# METTL16 U6 small nuclear RNA (adenine-(43)-N(6))-methyltransferase in Sus scrofa [A0A287A9Q7]

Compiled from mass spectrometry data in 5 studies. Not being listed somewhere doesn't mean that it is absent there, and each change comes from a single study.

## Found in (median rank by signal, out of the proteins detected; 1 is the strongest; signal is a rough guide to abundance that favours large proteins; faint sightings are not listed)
  breast; #270 of 2200 (1 study)
  granulosa cells; #1700 of 3100 (1 study)
  pancreatic ductal organoids; #3300 of 8300 (1 study)
  pancreas; #4100 of 6900 (1 study)

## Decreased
  liver of 3-day-old wild-type piglets; born to hyperglycemic mothers vs born to normoglycemic mothers: 1.6-fold (n=9)